PA4689 – Mce/MlaD domain-containing protein, Pseudomonas aeruginosa

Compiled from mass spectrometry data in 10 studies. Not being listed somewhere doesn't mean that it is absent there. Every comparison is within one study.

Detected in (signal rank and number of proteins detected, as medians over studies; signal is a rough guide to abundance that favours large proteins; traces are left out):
  cultured cells (Pseudomonas aeruginosa with Pseudomonas phage phiKZ): #710 of 3300 (1 study)
  cultured cells: #1100 of 3100 (8 studies, middle half 930 to 1200)
  cultured cells (Pseudomonas aeruginosa with Pseudomonas phage WCHPA-P1): #1200 of 3400 (1 study)
  intracellular in epithelial cells (Pseudomonas aeruginosa with Homo sapiens): #2500 of 4200 (1 study)

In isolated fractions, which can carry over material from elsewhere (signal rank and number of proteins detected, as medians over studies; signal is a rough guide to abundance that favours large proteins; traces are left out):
  cultured cells, membranes: #96 of 430 (1 study)
  cultured cells, extracellular vesicles: #200 of 1200 (1 study)

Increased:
  Pseudomonas aeruginosa clinical isolate LESB58 grown in cation-adjusted Mueller-Hinton broth | carbenicillin (4 h) vs untreated 4 h control | 2.3-fold (n=4)